Polr1a – DNA-directed RNA polymerase I subunit RPA1 in Mus musculus

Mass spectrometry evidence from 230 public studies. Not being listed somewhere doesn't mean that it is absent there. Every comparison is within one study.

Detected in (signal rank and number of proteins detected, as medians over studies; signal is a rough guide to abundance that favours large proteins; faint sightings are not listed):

  B16-F10 cells	no. 270 of 7400 (1 study)
  ML-1 cells	no. 310 of 7000 (1 study)
  E0771 cells	no. 350 of 6000 (1 study)
  LLC cells	no. 560 of 5500 (1 study)
  Th17 cells	no. 780 of 6000 (1 study)
  activated CD4+ T cells	no. 720 of 4600 (2 studies, 700 to 750)
  MH22a cells	no. 970 of 6300 (1 study)
  CGR8 cells	no. 970 of 6000 (1 study)
  blood progenitor cells	no. 1200 of 8300 (1 study)
  N9 microglia	no. 1100 of 6300 (1 study)
  pluripotent stem cells	no. 1200 of 7000 (1 study)
  retinal progenitor cells	no. 990 of 4700 (1 study)
  muscle satellite cells	no. 760 of 2700 (1 study)
  embryo	no. 1100 of 5700 (1 study)
  activated B cells	no. 1300 of 7800 (2 studies, 1100 to 1600)
  pancreatic cancer cells	no. 1300 of 7100 (1 study)
  gastruloids	no. 1100 of 5000 (1 study)
  somites	no. 1400 of 7500 (1 study)
  embryo head	no. 1500 of 7400 (1 study)
  B16 cells	no. 1300 of 5600 (1 study)
  anterior presomitic mesoderm	no. 1500 of 7500 (1 study)
  head	no. 1400 of 5800 (1 study)
  cytotoxic T cells	no. 1500 of 6600 (5 studies, 1400 to 1700)
  immortalized macrophages	no. 1300 of 4900 (1 study)
  NSC-34 cells	no. 1500 of 6300 (1 study)
  cancer-associated fibroblasts	no. 1500 of 5500 (1 study)
  spermatogonia	no. 1500 of 5900 (2 studies, 950 to 2100)
  T-cell blasts	no. 1300 of 4100 (1 study)
  embryonic stem cells	no. 1400 of 5000 (23 studies, middle half 1100 to 1900)
  preCFU-E bone marrow progenitors	no. 1300 of 4400 (1 study)
  B cells	no. 1700 of 6800 (2 studies, 690 to 2600)
  posterior presomitic mesoderm	no. 1700 of 7400 (1 study)
  Th2 cells	no. 1800 of 7200 (2 studies, 940 to 2600)
  blastocyst	no. 1400 of 4200 (3 studies, 1100 to 2000)
  Ba/F3 cells	no. 1500 of 4900 (3 studies, 1500 to 1600)
  colon epithelial cells	no. 1800 of 6200 (2 studies, 1500 to 2100)
  Neuro-2a cells	no. 1900 of 6900 (3 studies, 1900 to 2100)
  lymph node T cells	no. 2000 of 7000 (1 study)
  CD8+ T cells	no. 2000 of 6700 (11 studies, middle half 1200 to 3100)
  LM3 cells	no. 1900 of 5800 (1 study)
  preMegE bone marrow progenitors	no. 1600 of 4200 (1 study)
  NIH-3T3 cells	no. 2000 of 6200 (4 studies, 1300 to 3400)
  IMG microglial cells	no. 2300 of 7700 (2 studies, 1900 to 2600)
  muscle stem cells	no. 2200 of 6900 (1 study)
  Hoxb8-derived macrophages	no. 1700 of 4300 (1 study)
  T cells	no. 2300 of 6800 (2 studies, 1300 to 3200)
  embryonic fibroblasts	no. 2200 of 6400 (15 studies, middle half 1400 to 3000)
  kidney medullary cells	no. 1800 of 4200 (1 study)
  MutuDC cells	no. 2200 of 6400 (1 study)
  spermatocytes	no. 2400 of 7000 (1 study)
  fibroblasts	no. 2400 of 6400 (2 studies, 2400 to 2500)
  testis	no. 2700 of 7800 (4 studies, 2400 to 4500)
  immortalized bone marrow-derived macrophages	no. 2200 of 5100 (3 studies, 1400 to 2500)
  Pfa1 cells	no. 2000 of 4100 (1 study)
  lung adenocarcinoma cells	no. 2300 of 5500 (1 study)
  spleen B cells	no. 2400 of 5900 (2 studies, 2100 to 2800)
  induced regulatory T cells	no. 2000 of 3800 (1 study)
  naive CD4+ T cells	no. 2100 of 4200 (2 studies, 1600 to 2500)
  J774A.1 cells	no. 2500 of 5900 (1 study)
  naive CD8+ T cells	no. 2200 of 4700 (2 studies, 2100 to 2400)
  BMA3.1A7 cells	no. 2400 of 5500 (1 study)
  CLU177 cells	no. 2100 of 4100 (1 study)
  spinal cord neural stem cells	no. 2400 of 5400 (1 study)
  Hepa 1-6 cells	no. 3000 of 7800 (1 study)
  bone marrow-derived macrophages	no. 2800 of 7100 (4 studies, 1600 to 4500)
  BV-2 cells	no. 2700 of 6200 (3 studies, 170 to 3600)
  C2C12 cells	no. 2700 of 6100 (2 studies, 1800 to 3500)
  primary myoblasts	no. 2500 of 5000 (2 studies, 1800 to 3200)
  bone marrow	no. 3100 of 7600 (2 studies, 2400 to 3700)
  pre-B cells	no. 2000 of 3100 (1 study)
  intestinal organoids	no. 2600 of 5300 (2 studies, 2600 to 2700)
  microglia	no. 2900 of 6500 (4 studies, 1900 to 4500)
  CD4+ T cells	no. 3000 of 7100 (7 studies, 1200 to 4300)
  ovary	no. 3000 of 6900 (2 studies, 2900 to 3100)
  neuroblastoma tumor	no. 3300 of 8200 (2 studies, 3000 to 3600)
  activated splenocytes	no. 2600 of 5000 (1 study)
  oocytes	no. 2600 of 4700 (2 studies, 2000 to 3100)
  bEnd.3 cells	no. 2800 of 5600 (1 study)
  hepatocytes	no. 3200 of 7100 (2 studies, 3100 to 3300)
  mIMCD-3 cells	no. 2700 of 5100 (2 studies, 2200 to 3200)
  RAW264.7 cells	no. 2800 of 5500 (2 studies, 2600 to 3100)
  natural killer cells	no. 2700 of 4600 (1 study)
  KP-1 cells	no. 2400 of 3600 (1 study)
  small cell lung cancer cells	no. 3000 of 5700 (1 study)
  AML cells	no. 3000 of 5600 (1 study)
  iKras PDAC cells	no. 2900 of 5100 (1 study)
  small intestine	no. 3400 of 6900 (1 study)
  cortical astrocytes	no. 3400 of 6500 (1 study)
  spinal cord macrophages	no. 3900 of 8400 (1 study)
  tenocytes	no. 3400 of 6200 (1 study)
  lineage-negative bone marrow cells	no. 2800 of 4000 (1 study)
  cortical GFP-negative cells	no. 3000 of 4700 (1 study)
  hepatoma cells	no. 4100 of 8600 (1 study)
  thymus	no. 4000 of 8000 (1 study)
  spleen	no. 4100 of 8100 (7 studies, 2000 to 5700)
  Hoxb8 progenitor cells	no. 3200 of 4800 (1 study)
  pancreas	no. 4100 of 7400 (2 studies, 3900 to 4300)
  γδT17 cells	no. 3700 of 6100 (1 study)
  cerebral cortex	no. 3900 of 6800 (1 study)
  podocytes	no. 4100 of 7400 (1 study)
  MEF cells	no. 3500 of 5100 (1 study)
  pancreatic epithelial cells	no. 3600 of 5400 (1 study)
  liver	no. 3900 of 6500 (15 studies, middle half 2800 to 4600)
  cortical neurons	no. 3500 of 5200 (2 studies, 3300 to 3700)
  pancreatic cancer organoids	no. 3600 of 5100 (1 study)
  mini-oocytes	no. 3900 of 6000 (1 study)
  bone marrow inflammatory monocytes	no. 4100 of 6700 (1 study)
  MIN6 cells	no. 5000 of 8300 (1 study)
  hematopoietic progenitor cells	no. 4400 of 6600 (1 study)
  lung fibroblasts	no. 4600 of 7100 (1 study)
  round spermatids	no. 4600 of 7000 (1 study)
  liver sinusoidal endothelial cells	no. 4500 of 6500 (1 study)
  intestinal epithelial cells	no. 4900 of 7300 (1 study)
  kidney	no. 5500 of 8700 (2 studies, 4600 to 6400)
  glomeruli	no. 6100 of 9700 (1 study)
  colon	no. 5800 of 8700 (2 studies, 5000 to 6600)
  brain	no. 6100 of 9400 (1 study)

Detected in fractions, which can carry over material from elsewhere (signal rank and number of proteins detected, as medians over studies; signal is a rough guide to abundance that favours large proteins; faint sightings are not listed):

  embryonic fibroblasts, chromatin gradient fraction 2	no. 200 of 1900 (1 study)
  embryonic stem cells, nuclear extract	no. 300 of 3200 (2 studies, 260 to 340)
  pluripotent stem cells, chromatin	no. 470 of 5600 (1 study)
  embryonic stem cells, chromatin	no. 430 of 3900 (4 studies, 200 to 550)
  embryonic stem cells, nucleus	no. 460 of 4200 (3 studies, 370 to 1400)
  early differentiated embryonic stem cells, chromatin	no. 520 of 4200 (1 study)
  embryonic fibroblasts, chromatin gradient fraction 3	no. 260 of 990 (1 study)
  epiblast stem cells, chromatin	no. 710 of 4000 (1 study)
  stem cells, chromatin	no. 900 of 4600 (1 study)
  C2C12 cells, nucleus	no. 1200 of 5800 (1 study)

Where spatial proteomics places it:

  nucleus	liver

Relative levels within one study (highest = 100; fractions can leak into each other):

  blastocyst 100, morula 53, 8-cell embryo 43, 4-cell embryo 24, down to MII oocytes 10
  BV-2 cells 100, microglia 39, cultured microglia 8
  liver 100, bone marrow 57, small intestine 54, spleen 52, down to large intestine 25
  fractions of neural stem cells: nucleus 100, whole 36, cytosol 34

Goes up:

  8-cell embryo vs 4-cell embryo [mouse oocytes and preimplantation embryos]: 1.8× (n=3)
  LPS + IL-4 stimulation vs naive [primary B cells from mouse lymph nodes, activated in culture]: 5.4× (n=3)
  activated vs naive [primary B cells from mouse lymph nodes]: 3.3× (n=3)
  LPS and IL-4 (24 h) vs naive [CD19+ B cells sorted from lymph nodes of adult C57BL/6 mice]: 3.6× (n=3)
  anti-CD40 (40 h) vs naive [B cells purified from lymph nodes of adult C57BL/6 mice]: 1.7× (n=3)
  anti-CD40 + IL-4 (40 h) vs naive [B cells purified from lymph nodes of adult C57BL/6 mice]: 3× (n=3)
  anti-IgM (40 h) vs naive [B cells purified from lymph nodes of adult C57BL/6 mice]: 2.9× (n=3)
  anti-IgM + anti-CD40 (40 h) vs naive [B cells purified from lymph nodes of adult C57BL/6 mice]: 4× (n=3); this study has 2 more such comparisons
  blastocyst vs full-grown oocyte [blastocysts from C57BL/6J female x PWK/PhJ male mice, cultured in vitro from 8-cell embryos vs full-grown oocytes of C57BL/6J female mice]: quantified only in Blastocyst (n=2)
  leukemia with heterozygous mutant IL7R vs control pro/pre-B cells [sorted CD45-intermediate B220-intermediate IgM-negative pro- and pre-B cell precursors from bone marrow of mice]: 4.8× (n=3)
  leukemia with homozygous mutant IL7R vs control pro/pre-B cells [sorted CD45-intermediate B220-intermediate IgM-negative pro- and pre-B cell precursors from bone marrow of mice]: 6.1× (n=3)
  CD3/CD28 activation for 24 h vs non-stimulated, empty vector [primary CD4+ T cells from mice transduced with an empty vector]: 2.3× (n=4)
  CD3/CD28 activation for 48 h vs non-stimulated, empty vector [primary CD4+ T cells from mice transduced with an empty vector]: 2.6× (n=4)
  CD3/CD28 stimulation for 48 h vs not stimulated, Foxk1 knockout [CD8+ T cells from wild-type mice]: 2.2× (n=4)
  wild-type C. rodentium-attached cells (6 dpi) vs uninfected [EpCAM+ colonic epithelial cells sorted from distal colon of C57BL/6 mice]: 2.1× (n=3)
  CRM12 C. rodentium-attached cells (6 dpi) vs uninfected [EpCAM+ colonic epithelial cells sorted from distal colon of C57BL/6 mice]: 2× (n=3)
  CYLD-deficient vs wild-type, day 4 of reprogramming [mouse embryonic fibroblasts and early iPSC colonies during reprogramming with Yamanaka factors]: 1.9× (n=3)
  day 3 vs day 0 of reprogramming, CYLD-deficient [mouse embryonic fibroblasts and early iPSC colonies during reprogramming with Yamanaka factors]: 1.5× (n=3)
  LPS (24 h) vs untreated, in MARCKS knockout cells [immortalized mouse macrophages with CRISPR MARCKS knockout]: 1.6× (n=3)
  wild-type Citrobacter rodentium infection vs uninfected [intestinal epithelial cells isolated from the colon of mice]: 2.3× (n=2)
  liver-specific Lonp1 knockout vs wild type [liver of mice]: 2.8× (n=3)
  32 °C vs 37 °C, both in 350 mOsm/l medium [quiescent primary lung fibroblasts from mice, grown to confluence in culture]: 1.8× (n=2)
  low arginine vs normal arginine medium, both with GCN2iB [mouse MBEC4 brain microvascular endothelial cells]: 1.5× (n=3)
  osmotic stress (sucrose 450 mosm/L, 24 h) vs control medium, both mock transfected [mouse embryonic fibroblast (MEF) cells]: 1.9× (n=5)
  osmotic stress (sucrose 450 mosm/L, 24 h) vs control medium, both Bpgm knockdown [mouse embryonic fibroblast (MEF) cells]: 1.6× (n=5)
  8F mini-oocytes (day 21) vs in vivo fully grown oocytes [oocyte-like cells (mini-oocytes) induced in culture from mouse embryonic stem cells vs fully grown oocytes collected from ovaries of mice]: 1.6× (n=3)
  24 h activation with anti-CD3/CD28 vs resting, young mice [naive CD4+ T cells purified from spleens of mice]: 8× (n=3)
  siRNA knockdown vs negative control siRNA [cultured NG2-positive pericytes from mouse skin]: 1.8× (n=3)

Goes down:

  Myc knockout vs control [splenic follicular B cells from mice, sorted and activated in culture with anti-IgM and IL-4 for 24 h]: 1.8× (n=3)
  quizartinib (24 h) vs untreated [mouse Ba/F3 cells expressing FLT3-ITD with the insertion in the juxtamembrane domain]: 1.6× (n=4)
  quizartinib (24 h) vs untreated [mouse Ba/F3 cells expressing FLT3-ITD with the insertion in the tyrosine kinase domain]: 1.5× (n=4)
  Zbed6 knockout vs wild type [C2C12 mouse myoblast cells]: 1.5×
  differentiated enterocyte-like state (Wnt inhibition with IWP-2) vs crypt-like state (Wnt stimulation with CHIR99021) [mini-gut organoids grown from mouse Lgr5+ intestinal stem cells in Matrigel]: 1.6× (n=3)
  differentiated (Wnt inhibition, IWP-2) vs crypt-like (Wnt stimulation, CHIR99021) [mini-gut organoids grown in Matrigel from mouse Lgr5+ intestinal stem cells]: 1.5× (n=3)
  ethanol vs untreated, in wild-type cells [mouse kidney medullary (KM) cells]: 1.9× (n=3)
  ethanol vs untreated, in Bbs4 knockout cells [mouse kidney medullary (KM) cells]: 1.8× (n=3)
  IL-4 vs untreated [cultured primary mouse mast cells]: 1.5× (n=4)
  IgE and IL-4 vs untreated [cultured primary mouse mast cells]: 1.6× (n=4)
  tirapazamine-resistant subline (kept in 5 µM tirapazamine) vs parental line [mouse MH22a hepatoma cells]: 1.6× (n=3)
  APP NL-G-F knock-in vs wild type, 12 months old [CD11b-positive microglia isolated from cerebrum of mice]: 2.4× (n=3)
  round spermatids vs late diplotene spermatocytes [sorted male germ cells from mouse testis]: 1.7× (n=3)

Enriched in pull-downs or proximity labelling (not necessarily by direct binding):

  wild-type bait pull-down vs control pull-down [affinity pull-downs from cultured mouse cells]: 8.6× (n=3)
  Flag-SUZ12-L pull-down vs untagged Suz12 knockout [anti-FLAG pull-downs from nuclear extracts of mouse embryonic stem cells]: 7.4× (n=3)
  hydroxylamine-treated vs no-hydroxylamine control, LPS-stimulated cells [acyl-biotin exchange pull-downs from immortalized mouse bone marrow-derived macrophages]: 5.7× (n=3)
  Biotin-pd7SK pull-down vs scrambled Biotin-scr control [streptavidin pull-downs with biotinylated RNA oligonucleotides from lysate of mouse NSC-34 cells]: 29× (n=3)

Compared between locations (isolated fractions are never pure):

  nuclear extract vs cytosolic fraction [fractions of E14 mouse embryonic stem cells]: 5.2× higher (n=2)
  nucleus vs whole cell input [mouse neural stem cells]: 2.8× higher (n=4)
  nucleus vs cytosol [mouse neural stem cells]: 3× higher (n=4)
  TIS vs parental cell lysate [Mus musculus T-cell blasts]: 4.3× lower (n=3)
  exosomes vs parental cell lysate [Mus musculus T-cell blasts]: 4.5× lower (n=3)
  TIS vs parental cell lysate [Mus musculus T-cell blasts]: 7.2× lower (n=3)
  exosomes vs parental cell lysate [Mus musculus T-cell blasts]: 5.8× lower (n=3)

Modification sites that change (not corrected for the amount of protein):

  S1436 phosphorylation (O35134): 32 °C vs 37 °C, both in 350 mOsm/l medium [quiescent primary lung fibroblasts from mice, grown to confluence in culture]: 1.3× higher (n=2)
  S176 phosphorylation (O35134): JAK2 V617F vs wild-type JAK2, both untreated [mouse Ba/F3 pro-B cells expressing JAK2]: quantified only in V617F untreated (n=4)
  S176 phosphorylation (O35134): Ybx1 shRNA knockdown vs non-targeting shRNA [mouse Ba/F3 pro-B cells expressing JAK2 V617F]: 2.8× lower (n=4)